**Macaca fascicularis Superoxide dismutase [Mn], mitochondrial (SOD2) [Q8HXP3]**

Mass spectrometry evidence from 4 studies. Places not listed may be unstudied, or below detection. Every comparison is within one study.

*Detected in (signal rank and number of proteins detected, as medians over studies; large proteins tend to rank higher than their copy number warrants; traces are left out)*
  liver; #220 of 4300 (1 study)
  spinal cord; #310 of 5200 (1 study)
  cerebral cortex; #320 of 5300 (1 study)
  sperm; #380 of 1500 (1 study)

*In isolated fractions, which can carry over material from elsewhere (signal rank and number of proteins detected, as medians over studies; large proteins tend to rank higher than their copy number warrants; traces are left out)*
  cerebral cortex, synaptosomes; #36 of 7900 (1 study)

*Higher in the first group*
  cryopreservation without AFP III vs fresh [sperm of adult cynomolgus macaques]: 2.5× (n=3)